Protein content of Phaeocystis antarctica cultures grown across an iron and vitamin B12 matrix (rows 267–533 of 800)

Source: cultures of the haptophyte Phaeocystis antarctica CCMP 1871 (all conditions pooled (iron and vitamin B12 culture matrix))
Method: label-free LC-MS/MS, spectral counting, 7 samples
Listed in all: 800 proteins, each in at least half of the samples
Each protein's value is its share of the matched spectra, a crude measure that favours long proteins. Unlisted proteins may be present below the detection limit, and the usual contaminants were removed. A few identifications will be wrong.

gene_name	accession	description	abundance (ppm)	seen_in
PANT1444_LOCUS9762	A0A7S0EK12	RRM domain-containing protein	720	7/7
PANT1444_LOCUS3461	A0A7S0HF93	Ras-related protein Rab-11A	720	7/7
PANT1444_LOCUS15482	A0A7S0F4E2	Translation initiation factor IF-3	710	7/7
PANT1444_LOCUS6977	A0A7S0EE79	Uncharacterized protein	710	7/7
PANT1444_LOCUS6651	A0A7S0EDJ7	Malate dehydrogenase	700	7/7
PANT1444_LOCUS9103	A0A7S0EIA6	Acetyltransferase component of pyruvate dehydrogenase complex	700	7/7
rps2	G9FIC8	Small ribosomal subunit protein uS2c	700	7/7
PANT1444_LOCUS7223	A0A7S0EDI2	Translocon-associated protein subunit alpha	700	7/7
PANT1444_LOCUS4614	A0A7S0E6W2	ABC transporter domain-containing protein	690	7/7
PANT1444_LOCUS2151	A0A7S0HAL6	Protein kinase domain-containing protein	690	7/7
PANT1444_LOCUS4143	A0A7S0E5F8	NAD(P)-binding domain-containing protein	690	7/7
PANT1444_LOCUS16441	A0A6T7TIZ0	Peptidase M41 domain-containing protein	690	6/7
PANT1444_LOCUS18541	A0A7S0HZD1	Glutamine synthetase C-terminal domain-containing protein	680	7/7
PANT1444_LOCUS5115	A0A7S0E9M4	Mitochondrial carrier protein	680	7/7
PANT1444_LOCUS8396	A0A7S0HLS7	fructose-bisphosphatase	680	7/7
PANT1444_LOCUS16932	A0A7S0F3M5	Electron transfer flavoprotein alpha/beta-subunit N-terminal domain-containing protein	660	7/7
PANT1444_LOCUS12954	A0A7S0EUH4	Vesicle-fusing ATPase	660	7/7
PANT1444_LOCUS16821	A0A7S0HRT5	GST N-terminal domain-containing protein	660	7/7
PANT1444_LOCUS3549	A0A7S0HFD3	CRAL-TRIO domain-containing protein	650	7/7
PANT1444_LOCUS15776	A0A7S0HQI1	Helicase ATP-binding domain-containing protein	650	7/7
PANT1444_LOCUS6999	A0A7S0EE98	K Homology domain-containing protein	650	7/7
PANT1444_LOCUS8122	A0A7S0EGJ9	Proteasome subunit alpha type	640	7/7
PANT1444_LOCUS3171	A0A7S0E451	Uncharacterized protein	640	6/7
PANT1444_LOCUS3120	A0A7S0E5A9	Uncharacterized protein	640	6/7
PANT1444_LOCUS16982	A0A7S0HRZ2	phosphopyruvate hydratase	630	7/7
PANT1444_LOCUS1571	A0A7S0E1X1	transketolase	630	7/7
PANT1444_LOCUS1868	A0A7S0DZ91	Carbamoyl phosphate synthase ATP-binding domain-containing protein	630	7/7
PANT1444_LOCUS3719	A0A7S0E4G5	Anaphase-promoting complex subunit 4 WD40 domain-containing protein	620	7/7
PANT1444_LOCUS19999	A0A7S0NEY2	Uncharacterized protein	610	7/7
PANT1444_LOCUS7101	A0A7S0ED18	Light harvesting protein	610	7/7
PANT1444_LOCUS1859	A0A7S0E0L7	carbamoyl-phosphate synthase (ammonia)	600	6/7
PANT1444_LOCUS11339	A0A7S0ER89	4-hydroxy-tetrahydrodipicolinate reductase	600	7/7
PANT1444_LOCUS16853	A0A7S0F3G3	Uncharacterized protein	600	7/7
PANT1444_LOCUS16950	A0A7S0F3M7	Uncharacterized protein	590	7/7
PANT1444_LOCUS14527	A0A7S0EXH9	60S ribosomal protein L31	590	7/7
PANT1444_LOCUS19173	A0A7S0I114	1-deoxy-D-xylulose 5-phosphate reductoisomerase, apicoplastic	580	7/7
PANT1444_LOCUS13480	A0A7S0EUU4	aspartate kinase	580	6/7
PANT1444_LOCUS10845	A0A7S0ENX7	Coatomer subunit gamma	570	7/7
PANT1444_LOCUS1936	A0A7S0H7E6	Uncharacterized protein	570	6/7
PANT1444_LOCUS11503	A0A7S0ER98	Uncharacterized protein	570	7/7
PANT1444_LOCUS6608	A0A7S0HJ48	sphingolipid C(9)-methyltransferase	560	5/7
PANT1444_LOCUS11962	A0A7S0EQS2	phosphoglucomutase (alpha-D-glucose-1,6-bisphosphate-dependent)	560	7/7
PANT1444_LOCUS15915	A0A7S0F1A9	Translation initiation factor IF-2, chloroplastic	560	6/7
PANT1444_LOCUS17697	A0A7S0HX88	Magnesium-protoporphyrin IX methyltransferase C-terminal domain-containing protein	550	7/7
PANT1444_LOCUS18607	A0A7S0HZJ0	Protein kinase domain-containing protein	550	6/7
PANT1444_LOCUS16800	A0A7S0F3J5	Uncharacterized protein	550	6/7
PANT1444_LOCUS17895	A0A7S0HXQ8	ATP synthase subunit d, mitochondrial	550	7/7
PANT1444_LOCUS5091	A0A7S0E816	EF-hand domain-containing protein	540	5/7
PANT1444_LOCUS8937	A0A7S0EJI5	NADH-cytochrome b5 reductase	540	5/7
rps13	G9FI79	Ribosomal protein S13	540	7/7
PANT1444_LOCUS15632	A0A7S0F4P0	PSP proline-rich domain-containing protein	530	7/7
PANT1444_LOCUS12513	A0A7S0ES80	4-hydroxy-tetrahydrodipicolinate synthase	530	7/7
rps16	G9FIB6	Ribosomal protein S16	530	6/7
PANT1444_LOCUS13006	A0A7S0HPH7	Band 7 domain-containing protein	530	7/7
PANT1444_LOCUS21797	A0A7S0I664	Homoserine dehydrogenase	530	7/7
PANT1444_LOCUS1412	A0A7S0HCE8	Coatomer subunit delta	520	7/7
PANT1444_LOCUS11804	A0A7S0ES19	Actin-related protein 2	520	6/7
PANT1444_LOCUS16355	A0A6T7T859	magnesium chelatase	520	7/7
PANT1444_LOCUS12372	A0A7S0ERV0	mitochondrial processing peptidase	520	7/7
PANT1444_LOCUS19809	A0A7S0I2T7	Uncharacterized protein	520	6/7
PANT1444_LOCUS7177	A0A7S0EDE4	eIF3a PCI domain-containing protein	510	7/7
PANT1444_LOCUS3767	A0A7S0HD81	CobW/HypB/UreG nucleotide-binding domain-containing protein	510	6/7
PANT1444_LOCUS6612	A0A7S0EDM3	Band 7 domain-containing protein	500	6/7
PANT1444_LOCUS2006	A0A7S0E2D2	60S acidic ribosomal protein P1	500	6/7
PANT1444_LOCUS5053	A0A7S0E908	Uncharacterized protein	490	6/7
PANT1444_LOCUS2241	A0A7S0E1T7	Glyceraldehyde-3-phosphate dehydrogenase	490	7/7
PANT1444_LOCUS16947	A0A7S0HVQ6	asparagine synthase (glutamine-hydrolyzing)	490	7/7
rpl21	G9FIE2	Ribosomal protein L21	490	4/7
PANT1444_LOCUS17687	A0A7S0NBG7	Pru domain-containing protein	480	6/7
PANT1444_LOCUS18837	A0A7S0NDG9	Ketosynthase family 3 (KS3) domain-containing protein	480	5/7
PANT1444_LOCUS5133	A0A7S0E825	2-isopropylmalate synthase	480	7/7
PANT1444_LOCUS13363	A0A7S0HQT4	Uncharacterized protein	480	6/7
PANT1444_LOCUS19704	A0A7S0I2C9	Chlorophyll a-b binding protein, chloroplastic	470	6/7
psaF	G9FID6	Photosystem I reaction center subunit III	470	6/7
PANT1444_LOCUS8147	A0A7S0EFR3	Tubulin/FtsZ 2-layer sandwich domain-containing protein	470	6/7
PANT1444_LOCUS16949	A0A7S0F3U2	Uncharacterized protein	470	7/7
PANT1444_LOCUS18097	A0A7S0HYH2	RRM domain-containing protein	460	6/7
PANT1444_LOCUS8167	A0A7S0EFT2	AAA ATPase AAA+ lid domain-containing protein	460	7/7
PANT1444_LOCUS8168	A0A7S0EHL0	Vesicle-fusing ATPase	460	6/7
PANT1444_LOCUS1694	A0A7S0E1K9	Uncharacterized protein	460	6/7
PANT1444_LOCUS5471	A0A7S0ECF0	Glucose-6-phosphate isomerase	450	6/7
PANT1444_LOCUS11869	A0A7S0HR61	Uncharacterized protein	450	6/7
PANT1444_LOCUS19383	A0A7S0I1N2	Chlorophyll a-b binding protein, chloroplastic	450	6/7
PANT1444_LOCUS13899	A0A7S0EVW6	Cyclic nucleotide-binding domain-containing protein	450	5/7
psbE	G9FIA7	Cytochrome b559 subunit alpha	450	7/7
PANT1444_LOCUS8550	A0A7S0EHN2	Heat shock protein 70	450	7/7
PANT1444_LOCUS7498	A0A7S0EE94	peptidylprolyl isomerase	450	7/7
PANT1444_LOCUS5064	A0A7S0E7X4	Eukaryotic translation initiation factor 3 subunit D	440	7/7
PANT1444_LOCUS15720	A0A6T7T6A7	Sec16 Sec23-binding domain-containing protein	440	6/7
PANT1444_LOCUS9514	A0A7S0EJT5	Uncharacterized protein	440	5/7
PANT1444_LOCUS5558	A0A7S0HFH4	MIF4G domain-containing protein	440	6/7
PANT1444_LOCUS16747	A0A7S0HU05	Peptidase S9 prolyl oligopeptidase catalytic domain-containing protein	440	7/7
PANT1444_LOCUS16410	A0A7S0F556	Uncharacterized protein	440	6/7
rpl20	G9FIE1	Ribosomal protein L20	430	6/7
PANT1444_LOCUS8166	A0A7S0EJ99	Vesicle-fusing ATPase	430	7/7
PANT1444_LOCUS10476	A0A7S0HLA8	eRF1/Pelota-like N-terminal domain-containing protein	430	7/7
PANT1444_LOCUS10284	A0A7S0EQ20	Major facilitator superfamily (MFS) profile domain-containing protein	430	7/7
PANT1444_LOCUS16041	A0A7S0F2Q9	VCBS repeat-containing protein	420	7/7
PANT1444_LOCUS1852	A0A7S0H792	ATP-grasp domain-containing protein	420	7/7
PANT1444_LOCUS9075	A0A7S0EI77	HMG box domain-containing protein	420	5/7
PANT1444_LOCUS6532	A0A7S0HJB8	Coatomer subunit beta	420	5/7
rps9	G9FI82	Ribosomal protein S9	420	7/7
PANT1444_LOCUS20132	A0A7S0I3G6	Uncharacterized protein	420	5/7
atpE	G9FI97	ATP synthase CF1 epsilon subunit	410	7/7
PANT1444_LOCUS16734	A0A7S0F598	DUF2828 domain-containing protein	400	4/7
psaD	G9FI62	Photosystem I reaction center subunit II	400	5/7
PANT1444_LOCUS20905	A0A7S0I574	glutamate-5-semialdehyde dehydrogenase	400	7/7
PANT1444_LOCUS21760	A0A7S0NGC6	Plastid lipid-associated protein/fibrillin conserved domain-containing protein	400	6/7
PANT1444_LOCUS20189	A0A7S0I3P2	Cyclic nucleotide-binding domain-containing protein	400	6/7
PANT1444_LOCUS11205	A0A7S0ENQ6	Peptidase C1A papain C-terminal domain-containing protein	400	7/7
PANT1444_LOCUS8051	A0A7S0HLB4	AAA+ ATPase domain-containing protein	400	6/7
PANT1444_LOCUS7230	A0A7S0ED68	Membrane insertase YidC/Oxa/ALB C-terminal domain-containing protein	400	7/7
PANT1444_LOCUS7705	A0A7S0EEJ3	Uncharacterized protein	400	6/7
rps8	G9FI74	Ribosomal protein S8	390	6/7
PANT1444_LOCUS1971	A0A7S0DZK3	DUF305 domain-containing protein	390	7/7
PANT1444_LOCUS12898	A0A7S0EX38	Proteasome subunit alpha type	390	5/7
PANT1444_LOCUS2864	A0A7S0E390	proton-translocating NAD(P)(+) transhydrogenase	390	6/7
PANT1444_LOCUS19572	A0A7S0I228	Phosphatase PP2A regulatory subunit A/Splicing factor 3B subunit 1-like HEAT repeat domain-containing protein	390	7/7
PANT1444_LOCUS11543	A0A7S0EPL1	Dynactin subunit 6	390	6/7
PANT1444_LOCUS6583	A0A7S0EBK1	Uncharacterized protein	390	7/7
PANT1444_LOCUS16760	A0A7S0HU08	ABC transporter domain-containing protein	390	6/7
PANT1444_LOCUS9304	A0A7S0HKB6	Thioredoxin domain-containing protein	380	7/7
PANT1444_LOCUS13541	A0A7S0HT39	Clp R domain-containing protein	380	7/7
PANT1444_LOCUS20762	A0A7S0I513	Zeta-carotene desaturase, chloroplastic/chromoplastic	380	6/7
PANT1444_LOCUS6693	A0A7S0EDV3	Proteasome endopeptidase complex	380	7/7
PANT1444_LOCUS2706	A0A7S0E1Y7	RNA helicase	380	7/7
PANT1444_LOCUS18853	A0A7S0I051	histidine kinase	380	7/7
PANT1444_LOCUS14447	A0A6T7SY00	Glucosamine/galactosamine-6-phosphate isomerase domain-containing protein	380	6/7
PANT1444_LOCUS8028	A0A7S0EFG4	Uncharacterized protein	370	7/7
PANT1444_LOCUS7884	A0A7S0EGY2	ABC transporter domain-containing protein	370	5/7
PANT1444_LOCUS1617	A0A7S0H6X8	Branched-chain-amino-acid transaminase	370	7/7
PANT1444_LOCUS17592	A0A7S0HX07	PCI domain-containing protein	370	7/7
PANT1444_LOCUS7140	A0A7S0EGH4	Nucleoside-diphosphate kinase	370	6/7
ycf39	G9FI43	Ycf39	370	6/7
PANT1444_LOCUS5623	A0A7S0E964	Uncharacterized protein	360	6/7
PANT1444_LOCUS20023	A0A6T7UAW2	Peroxisomal membrane protein MPV17	360	7/7
PANT1444_LOCUS6771	A0A7S0HGL0	ADP,ATP carrier protein	360	6/7
petB	G9FI88	Cytochrome b6	360	6/7
PANT1444_LOCUS1654	A0A7S0DYN5	Uncharacterized protein	360	7/7
PANT1444_LOCUS4196	A0A7S0HDP5	Tim44-like domain-containing protein	360	7/7
PANT1444_LOCUS20261	A0A7S0NF69	peptidylprolyl isomerase	360	7/7
PANT1444_LOCUS6064	A0A7S0HG85	Prolyl 4-hydroxylase alpha subunit domain-containing protein	360	6/7
PANT1444_LOCUS4099	A0A7S0E8X2	Chlorophyll a-b binding protein, chloroplastic	350	6/7
PANT1444_LOCUS21077	A0A7S0I5F0	Ribosomal protein S23	350	7/7
PANT1444_LOCUS1287	A0A7S0DXT8	Tr-type G domain-containing protein	350	7/7
PANT1444_LOCUS12511	A0A7S0HL94	Ras-like protein	350	6/7
PANT1444_LOCUS20188	A0A7S0I3S2	Cyclic nucleotide-binding domain-containing protein	350	6/7
PANT1444_LOCUS7635	A0A7S0EGB2	Uncharacterized protein	350	7/7
PANT1444_LOCUS11823	A0A7S0EQE2	Uncharacterized protein	350	6/7
PANT1444_LOCUS8356	A0A7S0EH47	CSD domain-containing protein	350	7/7
psaL	G9FI92	Photosystem I reaction center subunit XI	350	4/7
PANT1444_LOCUS5905	A0A7S0E9V4	Histidinol-phosphatase	340	7/7
PANT1444_LOCUS14308	A0A7S0EWZ5	Mesencephalic astrocyte-derived neurotrophic factor homolog	340	7/7
PANT1444_LOCUS11678	A0A7S0EQ26	Uncharacterized protein	340	6/7
PANT1444_LOCUS3514	A0A6T7PQX6	Aldehyde dehydrogenase domain-containing protein	330	6/7
PANT1444_LOCUS15880	A0A7S0F189	Hsp70-interacting protein N-terminal domain-containing protein	330	7/7
PANT1444_LOCUS11002	A0A7S0HPY3	Uncharacterized protein	330	5/7
PANT1444_LOCUS19713	A0A7S0I2E6	Uncharacterized protein	330	6/7
PANT1444_LOCUS11811	A0A7S0HR39	anthranilate phosphoribosyltransferase	330	7/7
PANT1444_LOCUS11595	A0A7S0HMQ3	Orn/DAP/Arg decarboxylase 2 N-terminal domain-containing protein	320	7/7
PANT1444_LOCUS21452	A0A7S0I5U4	Chlorophyll a-b binding protein, chloroplastic	320	5/7
PANT1444_LOCUS20065	A0A7S0I3B8	Uncharacterized protein	320	7/7
PANT1444_LOCUS1542	A0A7S0E1V7	Tr-type G domain-containing protein	320	7/7
PANT1444_LOCUS7932	A0A7S0HI29	Uncharacterized protein	320	5/7
ycf80	G9FIB4	Ycf80	320	6/7
PANT1444_LOCUS1874	A0A7S0DZE2	MGS-like domain-containing protein	320	6/7
PANT1444_LOCUS19897	A0A7S0I2W6	PseI/NeuA/B-like domain-containing protein	320	7/7
PANT1444_LOCUS8062	A0A7S0HI77	Proteasomal ATPase OB C-terminal domain-containing protein	320	7/7
PANT1444_LOCUS14954	A0A7S0EZM0	glutamate--tRNA ligase	320	6/7
PANT1444_LOCUS11802	A0A7S0EQA8	peptidylprolyl isomerase	310	7/7
PANT1444_LOCUS7698	A0A7S0EGG7	UTP--glucose-1-phosphate uridylyltransferase	310	7/7
PANT1444_LOCUS21207	A0A7S0I5H8	Nodulation protein E	310	7/7
PANT1444_LOCUS18764	A0A7S0I019	tRNA-binding domain-containing protein	310	7/7
PANT1444_LOCUS1243	A0A7S0H9S8	Myb-like domain-containing protein	310	7/7
PANT1444_LOCUS1744	A0A7S0HCV4	EF-hand domain-containing protein	310	6/7
PANT1444_LOCUS18437	A0A7S0HZ11	SAM domain-containing protein	310	7/7
PANT1444_LOCUS7482	A0A7S0HHZ6	OBG-type G domain-containing protein	300	6/7
PANT1444_LOCUS18230	A0A7S0HYU8	DUF4399 domain-containing protein	300	7/7
PANT1444_LOCUS5317	A0A7S0E8L6	20 kDa chaperonin, chloroplastic	300	7/7
PANT1444_LOCUS12195	A0A7S0HS31	Malic enzyme	290	4/7
PANT1444_LOCUS14426	A0A7S0HTZ8	AB hydrolase-1 domain-containing protein	290	7/7
PANT1444_LOCUS3786	A0A7S0E5N5	RRM domain-containing protein	290	7/7
PANT1444_LOCUS16776	A0A7S0F3A5	Ribosome assembly protein 3	290	6/7
PANT1444_LOCUS9811	A0A7S0EKA1	Uncharacterized protein	290	6/7
PANT1444_LOCUS3970	A0A7S0E610	Histidine kinase/HSP90-like ATPase domain-containing protein	290	7/7
PANT1444_LOCUS4052	A0A7S0E6F2	Alanine--glyoxylate transaminase	290	6/7
PANT1444_LOCUS9692	A0A7S0EJT3	RRM domain-containing protein	290	6/7
PANT1444_LOCUS8163	A0A7S0HIC7	Vesicle-fusing ATPase	290	7/7
PANT1444_LOCUS7378	A0A7S0HHU9	PCI domain-containing protein	290	5/7
PANT1444_LOCUS1263	A0A7S0HCA2	RRM domain-containing protein	280	7/7
PANT1444_LOCUS8299	A0A7S0HIH8	Zinc transporter	280	6/7
PANT1444_LOCUS6336	A0A7S0ECJ3	NAD-dependent epimerase/dehydratase domain-containing protein	280	4/7
PANT1444_LOCUS18711	A0A7S0NDG4	ABC transporter domain-containing protein	280	7/7
minD	G9FIB2	Putative septum site-determining protein MinD	280	7/7
PANT1444_LOCUS15203	A0A7S0F0K3	Histidinol dehydrogenase	280	7/7
PANT1444_LOCUS8046	A0A7S0EHA5	Proteasomal ATPase second OB domain-containing protein	270	6/7
PANT1444_LOCUS10007	A0A7S0HKP1	Ribophorin-2	270	6/7
PANT1444_LOCUS8048	A0A7S0EH91	AAA+ ATPase domain-containing protein	270	7/7
PANT1444_LOCUS6710	A0A7S0EDW2	DUF305 domain-containing protein	270	5/7
PANT1444_LOCUS16534	A0A7S0F2T6	Uncharacterized protein	270	6/7
PANT1444_LOCUS8448	A0A7S0EI28	Uncharacterized protein	270	7/7
PANT1444_LOCUS13180	A0A7S0HQJ4	2-oxoglutarate dehydrogenase, mitochondrial	260	5/7
PANT1444_LOCUS2863	A0A7S0E2C6	proton-translocating NAD(P)(+) transhydrogenase	260	7/7
PANT1444_LOCUS17560	A0A7S0HX27	D-alanine--D-alanine ligase C-terminal domain-containing protein	260	4/7
PANT1444_LOCUS14407	A0A7S0F174	Spondin domain-containing protein	260	6/7
psaC	G9FIA4	Photosystem I iron-sulfur center	260	6/7
atp8	G9FIQ4	ATP synthase F0 subunit 8	260	7/7
PANT1444_LOCUS4336	A0A7S0E676	Uncharacterized protein	260	7/7
PANT1444_LOCUS14244	A0A7S0EXL1	Uncharacterized protein	260	7/7
PANT1444_LOCUS5469	A0A7S0HHQ9	Rab GDP dissociation inhibitor	260	5/7
PANT1444_LOCUS2312	A0A7S0E0D3	Uncharacterized protein	260	5/7
PANT1444_LOCUS5391	A0A7S0HHM2	Sugar phosphate transporter domain-containing protein	260	7/7
PANT1444_LOCUS8342	A0A7S0HIJ5	Uroporphyrinogen decarboxylase	260	7/7
PANT1444_LOCUS17507	A0A7S0NB29	Uncharacterized protein	260	7/7
PANT1444_LOCUS14289	A0A7S0EXA9	Uncharacterized protein	250	5/7
PANT1444_LOCUS18438	A0A7S0NCY1	SAM domain-containing protein	250	6/7
PANT1444_LOCUS3489	A0A7S0E7H7	DUF7788 domain-containing protein	250	6/7
PANT1444_LOCUS14966	A0A7S0HSW3	PCI domain-containing protein	250	6/7
PANT1444_LOCUS762	A0A7S0DZC7	Uncharacterized protein	250	7/7
PANT1444_LOCUS18174	A0A7S0HYF1	Caffeoyl-CoA O-methyltransferase	250	5/7
PANT1444_LOCUS14219	A0A7S0EWT1	Acetyl-CoA carboxylase	250	6/7
PANT1444_LOCUS971	A0A6T7MWQ6	Peptidase A1 domain-containing protein	250	5/7
PANT1444_LOCUS1349	A0A7S0DZ20	Uncharacterized protein	250	6/7
PANT1444_LOCUS7741	A0A7S0EGE4	Uncharacterized protein	250	7/7
PANT1444_LOCUS1860	A0A7S0HAL3	carbamoyl-phosphate synthase (ammonia)	240	6/7
PANT1444_LOCUS20483	A0A7S0I4K4	Uncharacterized protein	240	6/7
PANT1444_LOCUS456	A0A7S0DXF3	Tr-type G domain-containing protein	240	5/7
PANT1444_LOCUS3322	A0A7S0E5S1	Alpha/beta hydrolase	240	6/7
PANT1444_LOCUS3130	A0A7S0E404	Apple domain-containing protein	240	7/7
PANT1444_LOCUS8954	A0A7S0ELF7	Phosphotransferase	240	7/7
PANT1444_LOCUS10982	A0A7S0EN83	W2 domain-containing protein	240	6/7
PANT1444_LOCUS21750	A0A7S0I657	threonine--tRNA ligase	240	4/7
PANT1444_LOCUS7769	A0A7S0HEY7	threonine--tRNA ligase	230	6/7
PANT1444_LOCUS2981	A0A7S0E3P0	SAP domain-containing protein	230	7/7
PANT1444_LOCUS21368	A0A7S0I5R3	Arf-GAP domain-containing protein	230	4/7
PANT1444_LOCUS1034	A0A7S0HC01	tRNA-binding domain-containing protein	230	6/7
PANT1444_LOCUS7487	A0A7S0HKJ6	GST C-terminal domain-containing protein	230	5/7
PANT1444_LOCUS5463	A0A7S0E910	Actin-related protein 2/3 complex subunit 4	230	4/7
PANT1444_LOCUS10501	A0A7S0ELY3	Uncharacterized protein	230	7/7
PANT1444_LOCUS8596	A0A7S0HLR9	cGMP-dependent protein kinase	230	6/7
PANT1444_LOCUS12933	A0A7S0EX73	Calnexin	230	7/7
PANT1444_LOCUS5890	A0A7S0HFI3	Geranylgeranyl diphosphate synthase	220	7/7
PANT1444_LOCUS2288	A0A7S0E308	Protein kinase domain-containing protein	220	5/7
PANT1444_LOCUS8561	A0A7S0EIE2	Molecular chaperone DnaK	220	6/7
PANT1444_LOCUS16418	A0A7S0F565	Uncharacterized protein	220	5/7
PANT1444_LOCUS11731	A0A7S0HQZ9	Adenylyl-sulfate kinase	220	7/7
rpoC2	G9FID0	DNA-directed RNA polymerase	220	6/7
PANT1444_LOCUS461	A0A7S0DVM9	Uncharacterized protein	220	5/7
PANT1444_LOCUS2750	A0A7S0E1U9	Uncharacterized protein	210	7/7
PANT1444_LOCUS13652	A0A7S0EV78	phosphoglycerate mutase (2,3-diphosphoglycerate-dependent)	210	5/7
PANT1444_LOCUS5372	A0A7S0HBY1	Uncharacterized protein	210	7/7
PANT1444_LOCUS6923	A0A7S0HDV0	GMP synthase (glutamine-hydrolyzing)	210	5/7
PANT1444_LOCUS15595	A0A7S0F4L2	MORN repeat-containing protein 5	210	5/7
PANT1444_LOCUS14238	A0A7S0HNJ9	Xylose isomerase	210	6/7
PANT1444_LOCUS2832	A0A7S0H8L3	UBA domain-containing protein	210	6/7
PANT1444_LOCUS8162	A0A7S0EHK2	30S ribosomal protein S15	210	7/7
PANT1444_LOCUS14237	A0A7S0HR57	Xylose isomerase	210	6/7
PANT1444_LOCUS7745	A0A7S0EEM6	ShKT domain-containing protein	210	6/7
PANT1444_LOCUS15774	A0A7S0F2S2	Helicase C-terminal domain-containing protein	210	7/7
PANT1444_LOCUS1727	A0A7S0DZY5	UDP-glucose 6-dehydrogenase	210	7/7
PANT1444_LOCUS14223	A0A7S0HS30	biotin carboxylase	200	5/7
PANT1444_LOCUS14743	A0A7S0HSM6	AP2/ERF domain-containing protein	200	5/7
PANT1444_LOCUS12054	A0A7S0EUX8	GST N-terminal domain-containing protein	200	7/7
PANT1444_LOCUS7463	A0A7S0HHY4	fumarate hydratase	200	7/7
PANT1444_LOCUS2734	A0A7S0HEA5	Uncharacterized protein	200	6/7
PANT1444_LOCUS20194	A0A7S0NFT1	Superoxide dismutase copper/zinc binding domain-containing protein	200	7/7
PANT1444_LOCUS1247	A0A7S0HC90	monogalactosyldiacylglycerol synthase	200	6/7